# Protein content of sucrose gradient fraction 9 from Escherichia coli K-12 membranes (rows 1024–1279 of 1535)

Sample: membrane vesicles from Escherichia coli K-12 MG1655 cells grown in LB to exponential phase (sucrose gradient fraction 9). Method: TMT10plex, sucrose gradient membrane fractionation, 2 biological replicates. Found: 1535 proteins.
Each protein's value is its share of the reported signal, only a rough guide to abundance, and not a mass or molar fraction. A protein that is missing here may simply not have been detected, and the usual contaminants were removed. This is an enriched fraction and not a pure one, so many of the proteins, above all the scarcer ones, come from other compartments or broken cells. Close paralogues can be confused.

1024. ybiW, Probable dehydratase YbiW [P75793]; 88 ppm
1025. sseA, 3-mercaptopyruvate sulfurtransferase [P31142]; 87 ppm, known location: cytoplasm
1026. ybhS, Probable multidrug ABC transporter permease YbhS [P0AFQ2]; 87 ppm, known location: cell inner membrane
1027. atoC, Regulatory protein AtoC [Q06065]; 87 ppm, known location: cytoplasm
1028. narQ, Nitrate/nitrite sensor protein NarQ [P27896]; 87 ppm, known location: cell inner membrane
1029. yqjI, Transcriptional regulator YqjI [P64588]; 87 ppm
1030. pepQ, Xaa-Pro dipeptidase [P21165]; 87 ppm
1031. dksA, RNA polymerase-binding transcription factor DksA [P0ABS1]; 86 ppm, known location: cytoplasm
1032. dbpA, ATP-dependent RNA helicase DbpA [P21693]; 86 ppm, known location: cytoplasm
1033. nikE, Nickel import ATP-binding protein NikE [P33594]; 86 ppm, known location: cell inner membrane
1034. yibH, Inner membrane protein YibH [P0AFV0]; 86 ppm, known location: cell inner membrane
1035. corC, Magnesium and cobalt efflux protein CorC [P0AE78]; 86 ppm
1036. yoaE, UPF0053 inner membrane protein YoaE [P0AEC0]; 86 ppm, known location: cell inner membrane
1037. glsA2, Glutaminase 2 [P0A6W0]; 86 ppm
1038. uxuR, Uxu operon transcriptional regulator [P39161]; 86 ppm
1039. queE, 7-carboxy-7-deazaguanine synthase [P64554]; 85 ppm
1040. uhpB, Signal transduction histidine-protein kinase/phosphatase UhpB [P09835]; 85 ppm, known location: cell inner membrane
1041. fumC, Fumarate hydratase class II [P05042]; 85 ppm, known location: cytoplasm
1042. tpiA, Triosephosphate isomerase [P0A858]; 85 ppm, known location: cytoplasm
1043. queC, 7-cyano-7-deazaguanine synthase [P77756]; 84 ppm
1044. glnH, Glutamine-binding periplasmic protein [P0AEQ3]; 84 ppm, known location: periplasm
1045. yciB, Inner membrane-spanning protein YciB [P0A710]; 84 ppm, known location: cell inner membrane
1046. dnaC, Replicative helicase loader DnaC [P0AEF0]; 84 ppm
1047. carA, Carbamoyl phosphate synthase small chain [P0A6F1]; 84 ppm
1048. zupT, Zinc transporter ZupT [P0A8H3]; 84 ppm, known location: cell inner membrane
1049. ydhQ, Protein YdhQ [P77552]; 84 ppm
1050. yagE, Putative 2-dehydro-3-deoxy-D-gluconate aldolase YagE [P75682]; 83 ppm, known location: cytoplasm
1051. cdaR, Carbohydrate diacid regulator [P37047]; 83 ppm
1052. yebC, Probable transcriptional regulatory protein YebC [P0A8A0]; 83 ppm, known location: cytoplasm
1053. fetA, Probable iron export ATP-binding protein FetA [P77279]; 83 ppm, known location: cell inner membrane
1054. ynaE, Uncharacterized protein YnaE [P76073]; 82 ppm
1055. proC, Pyrroline-5-carboxylate reductase [P0A9L8]; 82 ppm, known location: cytoplasm
1056. yfgH, Uncharacterized lipoprotein YfgH [P65290]; 82 ppm, known location: cell membrane
1057. yffR, Uncharacterized protein YffR [P76549]; 82 ppm
1058. gltA, Citrate synthase [P0ABH7]; 82 ppm
1059. ydhF, Oxidoreductase YdhF [P76187]; 82 ppm
1060. rpiA, Ribose-5-phosphate isomerase A [P0A7Z0]; 82 ppm
1061. rnhB, Ribonuclease HII [P10442]; 82 ppm, known location: cytoplasm
1062. pbpC, Penicillin-binding protein 1C [P76577]; 82 ppm, known location: cell inner membrane
1063. lldP, L-lactate permease [P33231]; 82 ppm, known location: cell inner membrane
1064. cyoC, Cytochrome bo(3) ubiquinol oxidase subunit 3 [P0ABJ3]; 81 ppm, known location: cell inner membrane
1065. lsrA, Autoinducer 2 import ATP-binding protein LsrA [P77257]; 80 ppm, known location: cell inner membrane
1066. rbsB, Ribose import binding protein RbsB [P02925]; 80 ppm, known location: periplasm
1067. bdcA, Cyclic-di-GMP-binding biofilm dispersal mediator protein [P39333]; 80 ppm
1068. trmA, tRNA/tmRNA (uracil-C(5))-methyltransferase [P23003]; 80 ppm
1069. aceK, Isocitrate dehydrogenase kinase/phosphatase [P11071]; 80 ppm, known location: cytoplasm
1070. pheP, Phenylalanine-specific permease [P24207]; 79 ppm, known location: cell inner membrane
1071. evgA, DNA-binding transcriptional activator EvgA [P0ACZ4]; 79 ppm, known location: cytoplasm
1072. asnC, Regulatory protein AsnC [P0ACI6]; 79 ppm
1073. yieE, Uncharacterized protein YieE [P0ADM8]; 79 ppm
1074. lipB, Octanoyltransferase [P60720]; 79 ppm, known location: cytoplasm
1075. slyD, FKBP-type peptidyl-prolyl cis-trans isomerase SlyD [P0A9K9]; 79 ppm, known location: cytoplasm
1076. dmsD, Tat proofreading chaperone DmsD [P69853]; 78 ppm, known location: cell inner membrane and cytoplasm
1077. shiA, Shikimate transporter [P76350]; 78 ppm, known location: cell inner membrane
1078. recC, RecBCD enzyme subunit RecC [P07648]; 78 ppm
1079. bioD2, ATP-dependent dethiobiotin synthetase BioD 2 [P0A6E9]; 78 ppm, known location: cytoplasm
1080. ymfE, Uncharacterized protein YmfE [P75968]; 78 ppm, known location: cell membrane
1081. fumD, Fumarase D [P0ACX5]; 78 ppm
1082. gadA, Glutamate decarboxylase alpha [P69908]; 78 ppm
1083. sufC, Probable ATP-dependent transporter SufC [P77499]; 78 ppm, known location: cytoplasm
1084. tadA, tRNA-specific adenosine deaminase [P68398]; 78 ppm
1085. entB, Enterobactin synthase component B [P0ADI4]; 77 ppm, known location: cytoplasm
1086. nikC, Nickel transport system permease protein NikC [P0AFA9]; 77 ppm, known location: cell inner membrane
1087. psuG, Pseudouridine-5'-phosphate glycosidase [P33025]; 77 ppm
1088. ybjJ, Inner membrane protein YbjJ [P75810]; 77 ppm, known location: cell inner membrane
1089. agp, Glucose-1-phosphatase [P19926]; 76 ppm, known location: periplasm
1090. yebE, Inner membrane protein YebE [P33218]; 76 ppm, known location: cell inner membrane
1091. glgC, Glucose-1-phosphate adenylyltransferase [P0A6V1]; 76 ppm
1092. yehR, Uncharacterized lipoprotein YehR [P33354]; 76 ppm, known location: cell membrane
1093. darP, Dual-action ribosomal maturation protein DarP [P0A8X0]; 76 ppm, known location: cytoplasm
1094. yggN, Uncharacterized protein YggN [P0ADS9]; 76 ppm
1095. murQ, N-acetylmuramic acid 6-phosphate etherase [P76535]; 75 ppm
1096. abpA, Anti-bacteriophage protein A [P52127]; 74 ppm
1097. yciH, Uncharacterized protein YciH [P08245]; 74 ppm
1098. flgI, Flagellar P-ring protein [P0A6S3]; 74 ppm, known location: periplasm and bacterial flagellum basal body
1099. actP, Cation/acetate symporter ActP [P32705]; 74 ppm, known location: cell inner membrane
1100. frmB, S-formylglutathione hydrolase FrmB [P51025]; 74 ppm
1101. sodB, Superoxide dismutase [Fe] [P0AGD3]; 74 ppm
1102. melA, Alpha-galactosidase [P06720]; 73 ppm
1103. yggS, Pyridoxal phosphate homeostasis protein [P67080]; 73 ppm
1104. murD, UDP-N-acetylmuramoylalanine--D-glutamate ligase [P14900]; 72 ppm, known location: cytoplasm
1105. def, Peptide deformylase [P0A6K3]; 72 ppm
1106. recN, DNA repair protein RecN [P05824]; 72 ppm, known location: cytoplasm
1107. yraR, Putative NAD(P)-binding protein YraR [P45469]; 72 ppm
1108. hrpB, ATP-dependent RNA helicase HrpB [P37024]; 72 ppm
1109. yeaH, UPF0229 protein YeaH [P76235]; 71 ppm
1110. moeA, Molybdopterin molybdenumtransferase [P12281]; 71 ppm
1111. glpG, Rhomboid protease GlpG [P09391]; 71 ppm, known location: cell inner membrane
1112. phnO, Aminoalkylphosphonate N-acetyltransferase [P16691]; 70 ppm
1113. amiB, N-acetylmuramoyl-L-alanine amidase AmiB [P26365]; 70 ppm, known location: periplasm
1114. betA, Oxygen-dependent choline dehydrogenase [P17444]; 70 ppm, known location: cell membrane
1115. purH, Bifunctional purine biosynthesis protein PurH [P15639]; 70 ppm
1116. yeiE, Uncharacterized HTH-type transcriptional regulator YeiE [P0ACR4]; 70 ppm
1117. rsgA, Small ribosomal subunit biogenesis GTPase RsgA [P39286]; 70 ppm, known location: cytoplasm
1118. cobB, NAD-dependent protein deacylase [P75960]; 70 ppm, known location: cytoplasm
1119. ytfP, Gamma-glutamylcyclotransferase family protein YtfP [P0AE48]; 70 ppm
1120. chbC, PTS system N,N'-diacetylchitobiose-specific EIIC component [P17334]; 69 ppm, known location: cell inner membrane
1121. tsgA, Protein TsgA [P60778]; 69 ppm, known location: cell inner membrane
1122. ygdQ, UPF0053 inner membrane protein YgdQ [P67127]; 68 ppm, known location: cell inner membrane
1123. hslO, 33 kDa chaperonin [P0A6Y5]; 68 ppm, known location: cytoplasm
1124. ynfF, Probable dimethyl sulfoxide reductase chain YnfF [P77783]; 68 ppm, known location: cell membrane
1125. rna, Ribonuclease I [P21338]; 68 ppm, known location: periplasm and cytoplasm
1126. artM, Arginine ABC transporter permease protein ArtM [P0AE30]; 68 ppm, known location: cell inner membrane
1127. fadM, Long-chain acyl-CoA thioesterase FadM [P77712]; 68 ppm
1128. folD, Bifunctional protein FolD [P24186]; 68 ppm
1129. ppa, Inorganic pyrophosphatase [P0A7A9]; 68 ppm, known location: cytoplasm
1130. iscR, HTH-type transcriptional regulator IscR [P0AGK8]; 68 ppm
1131. yeiP, Elongation factor P-like protein [P0A6N8]; 68 ppm
1132. yhjD, Inner membrane protein YhjD [P37642]; 67 ppm, known location: cell inner membrane
1133. yihI, Der GTPase-activating protein YihI [P0A8H6]; 66 ppm
1134. ydcI, Uncharacterized HTH-type transcriptional regulator YdcI [P77171]; 66 ppm
1135. purU, Formyltetrahydrofolate deformylase [P37051]; 66 ppm
1136. ycgL, Protein YcgL [P0AB43]; 65 ppm
1137. aat, Leucyl/phenylalanyl-tRNA--protein transferase [P0A8P1]; 65 ppm, known location: cytoplasm
1138. ribE, 6,7-dimethyl-8-ribityllumazine synthase [P61714]; 65 ppm
1139. speB, Agmatinase [P60651]; 65 ppm
1140. hdfR, HTH-type transcriptional regulator HdfR [P0A8R9]; 65 ppm
1141. ybjD, Uncharacterized protein YbjD [P75828]; 65 ppm
1142. uhpA, Transcriptional regulatory protein UhpA [P0AGA6]; 65 ppm, known location: cytoplasm
1143. yhhA, Uncharacterized protein YhhA [P0ADX7]; 65 ppm
1144. yqeF, Probable acetyl-CoA acetyltransferase [Q46939]; 64 ppm, known location: cytoplasm
1145. cmoM, tRNA 5-carboxymethoxyuridine methyltransferase [P36566]; 64 ppm
1146. rng, Ribonuclease G [P0A9J0]; 64 ppm, known location: cytoplasm and cell inner membrane
1147. gpr, L-glyceraldehyde 3-phosphate reductase [Q46851]; 64 ppm
1148. waaB, Lipopolysaccharide 1,6-galactosyltransferase [P27127]; 64 ppm
1149. ilvE, Branched-chain-amino-acid aminotransferase [P0AB80]; 64 ppm
1150. yjgM, Uncharacterized N-acetyltransferase YjgM [P39337]; 64 ppm
1151. cecR, HTH-type transcriptional dual regulator CecR [P0ACU0]; 64 ppm, known location: cytoplasm
1152. rimP, Ribosome maturation factor RimP [P0A8A8]; 63 ppm, known location: cytoplasm
1153. rlmB, 23S rRNA (guanosine-2'-O-)-methyltransferase RlmB [P63177]; 63 ppm, known location: cytoplasm
1154. amn, AMP nucleosidase [P0AE12]; 63 ppm
1155. grxB, Glutaredoxin 2 [P0AC59]; 63 ppm
1156. lpxA, Acyl-[acyl-carrier-protein]--UDP-N-acetylglucosamine O-acyltransferase [P0A722]; 62 ppm, known location: cytoplasm
1157. ybhP, Uncharacterized protein YbhP [P0AAW1]; 62 ppm
1158. tar, Methyl-accepting chemotaxis protein II [P07017]; 62 ppm, known location: cell inner membrane
1159. acs, Acetyl-coenzyme A synthetase [P27550]; 62 ppm
1160. livF, High-affinity branched-chain amino acid transport ATP-binding protein LivF [P22731]; 62 ppm
1161. btuF, Vitamin B12-binding protein [P37028]; 62 ppm, known location: periplasm
1162. cysW, Sulfate transport system permease protein CysW [P0AEB0]; 61 ppm, known location: cell inner membrane
1163. selA, L-seryl-tRNA(Sec) selenium transferase [P0A821]; 61 ppm, known location: cytoplasm
1164. nanE, Putative N-acetylmannosamine-6-phosphate 2-epimerase [P0A761]; 61 ppm
1165. cvpA, Colicin V production protein [P08550]; 61 ppm, known location: cell inner membrane
1166. ybbJ, Inner membrane protein YbbJ [P0AAS3]; 61 ppm, known location: cell inner membrane
1167. purN, Phosphoribosylglycinamide formyltransferase [P08179]; 61 ppm
1168. pdxA, 4-hydroxythreonine-4-phosphate dehydrogenase [P19624]; 61 ppm, known location: cytoplasm
1169. ynbB, Uncharacterized protein YnbB [P76091]; 61 ppm, known location: cell membrane
1170. fucK, L-fuculokinase [P11553]; 60 ppm
1171. wecB, UDP-N-acetylglucosamine 2-epimerase [P27828]; 60 ppm, known location: cytoplasm
1172. nupG, Nucleoside permease NupG [P0AFF4]; 60 ppm, known location: cell inner membrane
1173. ilvI, Acetolactate synthase isozyme 3 large subunit [P00893]; 59 ppm
1174. ccmC, Heme exporter protein C [P0ABM1]; 59 ppm, known location: cell inner membrane
1175. truB, tRNA pseudouridine synthase B [P60340]; 59 ppm
1176. ydcT, Uncharacterized ABC transporter ATP-binding protein YdcT [P77795]; 59 ppm
1177. hemB, Delta-aminolevulinic acid dehydratase [P0ACB2]; 59 ppm
1178. ydjF, Uncharacterized HTH-type transcriptional regulator YdjF [P77721]; 59 ppm
1179. ubiC, Chorismate pyruvate-lyase [P26602]; 58 ppm, known location: cytoplasm
1180. pyrB, Aspartate carbamoyltransferase catalytic subunit [P0A786]; 58 ppm
1181. ynfE, Putative dimethyl sulfoxide reductase chain YnfE [P77374]; 58 ppm, known location: cell membrane
1182. yggT, Uncharacterized protein YggT [P64564]; 57 ppm, known location: cell membrane
1183. uspD, Universal stress protein D [P0AAB8]; 57 ppm, known location: cytoplasm
1184. tas, Protein tas [P0A9T4]; 57 ppm
1185. dapB, 4-hydroxy-tetrahydrodipicolinate reductase [P04036]; 57 ppm, known location: cytoplasm
1186. nrdR, Transcriptional repressor NrdR [P0A8D0]; 57 ppm
1187. fadA, 3-ketoacyl-CoA thiolase FadA [P21151]; 57 ppm, known location: cytoplasm
1188. nikA, Nickel-binding periplasmic protein [P33590]; 57 ppm, known location: periplasm
1189. rluD, Ribosomal large subunit pseudouridine synthase D [P33643]; 56 ppm, known location: cytoplasm
1190. fabD, Malonyl CoA-acyl carrier protein transacylase [P0AAI9]; 56 ppm
1191. rclB, Uncharacterized protein RclB [P75687]; 56 ppm, known location: periplasm
1192. ilvN, Acetolactate synthase isozyme 1 small subunit [P0ADF8]; 56 ppm
1193. mglB, D-galactose/methyl-galactoside binding periplasmic protein MglB [P0AEE5]; 56 ppm, known location: periplasm
1194. lexA, LexA repressor [P0A7C2]; 56 ppm
1195. dapA, 4-hydroxy-tetrahydrodipicolinate synthase [P0A6L2]; 56 ppm, known location: cytoplasm
1196. tpx, Thiol peroxidase [P0A862]; 56 ppm, known location: periplasm and cytoplasm
1197. rlmM, Ribosomal RNA large subunit methyltransferase M [P0ADR6]; 56 ppm, known location: cytoplasm
1198. yeeN, Probable transcriptional regulatory protein YeeN [P0A8A2]; 55 ppm, known location: cytoplasm
1199. araH, L-arabinose transport system permease protein AraH [P0AE26]; 55 ppm, known location: cell inner membrane
1200. ykgH, Uncharacterized protein YkgH [P77180]; 55 ppm, known location: cell membrane
1201. kdpE, KDP operon transcriptional regulatory protein KdpE [P21866]; 55 ppm, known location: cytoplasm
1202. ytfK, Uncharacterized protein YtfK [P0ADE2]; 55 ppm
1203. araC, Arabinose operon regulatory protein [P0A9E0]; 54 ppm, known location: cytoplasm
1204. dgcE, Probable diguanylate cyclase DgcE [P38097]; 54 ppm, known location: cell inner membrane
1205. kdpB, Potassium-transporting ATPase ATP-binding subunit [P03960]; 54 ppm, known location: cell inner membrane
1206. yceD, Large ribosomal RNA subunit accumulation protein YceD [P0AB28]; 54 ppm
1207. creB, Transcriptional regulatory protein CreB [P08368]; 54 ppm, known location: cytoplasm
1208. pstC, Phosphate transport system permease protein PstC [P0AGH8]; 53 ppm, known location: cell inner membrane
1209. recG, ATP-dependent DNA helicase RecG [P24230]; 53 ppm
1210. gabD, Succinate-semialdehyde dehydrogenase [NADP(+)] GabD [P25526]; 53 ppm
1211. pgaA, Poly-beta-1,6-N-acetyl-D-glucosamine export protein [P69434]; 53 ppm, known location: cell outer membrane
1212. ydcF, Protein YdcF [P34209]; 53 ppm
1213. narY, Respiratory nitrate reductase 2 beta chain [P19318]; 53 ppm, known location: cell membrane
1214. pdeR, Cyclic di-GMP phosphodiesterase PdeR [P77334]; 52 ppm
1215. nfo, Endonuclease 4 [P0A6C1]; 52 ppm
1216. mepK, Peptidoglycan L,D-endopeptidase MepK [P0AB06]; 52 ppm
1217. tsaE, tRNA threonylcarbamoyladenosine biosynthesis protein TsaE [P0AF67]; 52 ppm, known location: cytoplasm
1218. gstA, Glutathione S-transferase GstA [P0A9D2]; 52 ppm, known location: cytoplasm
1219. atoS, Signal transduction histidine-protein kinase AtoS [Q06067]; 52 ppm, known location: cell inner membrane
1220. rssA, NTE family protein RssA [P0AFR0]; 51 ppm
1221. spy, Periplasmic chaperone Spy [P77754]; 51 ppm, known location: periplasm
1222. pfkB, ATP-dependent 6-phosphofructokinase isozyme 2 [P06999]; 51 ppm
1223. cysA, Sulfate/thiosulfate import ATP-binding protein CysA [P16676]; 51 ppm, known location: cell inner membrane
1224. ycfH, Uncharacterized metal-dependent hydrolase YcfH [P0AFQ7]; 51 ppm
1225. napC, Cytochrome c-type protein NapC [P0ABL5]; 50 ppm, known location: cell inner membrane
1226. smrB, Ribosome rescue factor SmrB [P0A8B2]; 50 ppm
1227. gdhA, NADP-specific glutamate dehydrogenase [P00370]; 50 ppm
1228. tilS, tRNA(Ile)-lysidine synthase [P52097]; 50 ppm, known location: cytoplasm
1229. thiD, Hydroxymethylpyrimidine/phosphomethylpyrimidine kinase [P76422]; 50 ppm
1230. moaC, Cyclic pyranopterin monophosphate synthase [P0A738]; 50 ppm
1231. yadS, UPF0126 inner membrane protein YadS [P0AFP0]; 49 ppm, known location: cell inner membrane
1232. ushA, Protein UshA [P07024]; 49 ppm, known location: periplasm
1233. cnoX, Chaperedoxin [P77395]; 49 ppm
1234. tesB, Acyl-CoA thioesterase 2 [P0AGG2]; 49 ppm
1235. rimM, Ribosome maturation factor RimM [P0A7X6]; 48 ppm, known location: cytoplasm
1236. murB, UDP-N-acetylenolpyruvoylglucosamine reductase [P08373]; 48 ppm, known location: cytoplasm
1237. ydgK, Inner membrane protein YdgK [P76180]; 48 ppm, known location: cell inner membrane
1238. hmp, Flavohemoprotein [P24232]; 48 ppm, known location: cytoplasm
1239. trpA, Tryptophan synthase alpha chain [P0A877]; 48 ppm
1240. yceM, Putative oxidoreductase YceM [P75931]; 48 ppm
1241. nrfC, Protein NrfC [P0AAK7]; 48 ppm
1242. fimD, Outer membrane usher protein FimD [P30130]; 48 ppm, known location: cell outer membrane
1243. tdcF, Putative reactive intermediate deaminase TdcF [P0AGL2]; 48 ppm
1244. fsr, Fosmidomycin resistance protein [P52067]; 47 ppm, known location: cell inner membrane
1245. ppiC, Peptidyl-prolyl cis-trans isomerase C [P0A9L5]; 47 ppm, known location: cytoplasm
1246. cycA, D-serine/D-alanine/glycine transporter [P0AAE0]; 47 ppm, known location: cell inner membrane
1247. yfiE, Uncharacterized HTH-type transcriptional regulator YfiE [P33634]; 47 ppm
1248. aroC, Chorismate synthase [P12008]; 47 ppm
1249. ubiH, 2-octaprenyl-6-methoxyphenol hydroxylase [P25534]; 46 ppm, known location: cytoplasm
1250. yohF, Uncharacterized oxidoreductase YohF [P33368]; 46 ppm
1251. ulaR, HTH-type transcriptional regulator UlaR [P0A9W0]; 46 ppm, known location: cytoplasm
1252. yajD, Putative HNH nuclease YajD [P0AAQ2]; 46 ppm
1253. garL, 5-keto-4-deoxy-D-glucarate aldolase [P23522]; 46 ppm
1254. yfbU, UPF0304 protein YfbU [P0A8W8]; 46 ppm
1255. argO, Arginine exporter protein ArgO [P11667]; 46 ppm, known location: cell inner membrane
1256. gabT, 4-aminobutyrate aminotransferase GabT [P22256]; 46 ppm
1257. matP, Macrodomain Ter protein [P0A8N0]; 46 ppm, known location: cytoplasm
1258. ghrB, Glyoxylate/hydroxypyruvate reductase B [P37666]; 46 ppm, known location: cytoplasm
1259. rsmB, Ribosomal RNA small subunit methyltransferase B [P36929]; 45 ppm, known location: cytoplasm
1260. qorA, Quinone oxidoreductase 1 [P28304]; 45 ppm
1261. yigL, Pyridoxal phosphate phosphatase YigL [P27848]; 45 ppm
1262. gluQ, Glutamyl-Q tRNA(Asp) synthetase [P27305]; 45 ppm
1263. yeiB, Uncharacterized protein YeiB [P25747]; 45 ppm, known location: cell membrane
1264. narP, Nitrate/nitrite response regulator protein NarP [P31802]; 45 ppm
1265. ridA, 2-iminobutanoate/2-iminopropanoate deaminase [P0AF93]; 45 ppm, known location: cytoplasm
1266. mtlD, Mannitol-1-phosphate 5-dehydrogenase [P09424]; 44 ppm
1267. diaA, DnaA initiator-associating protein DiaA [P66817]; 44 ppm
1268. lit, Cell death peptidase [P11072]; 44 ppm, known location: cell membrane
1269. uxuA, Mannonate dehydratase [P24215]; 44 ppm
1270. gstB, Glutathione S-transferase GstB [P0ACA7]; 44 ppm
1271. ydfO, Uncharacterized protein YdfO [P76156]; 44 ppm
1272. cysQ, 3'(2'),5'-bisphosphate nucleotidase CysQ [P22255]; 44 ppm, known location: cell inner membrane
1273. ilvY, HTH-type transcriptional regulator IlvY [P05827]; 44 ppm, known location: cytoplasm
1274. pepT, Peptidase T [P29745]; 44 ppm, known location: cytoplasm
1275. rfaH, Transcription antitermination protein RfaH [P0AFW0]; 43 ppm
1276. yebQ, Uncharacterized transporter YebQ [P76269]; 43 ppm, known location: cell inner membrane
1277. gltK, Glutamate/aspartate import permease protein GltK [P0AER5]; 43 ppm, known location: cell inner membrane
1278. yagF, D-xylonate dehydratase YagF [P77596]; 43 ppm
1279. dcuR, Transcriptional regulatory protein DcuR [P0AD01]; 43 ppm, known location: cytoplasm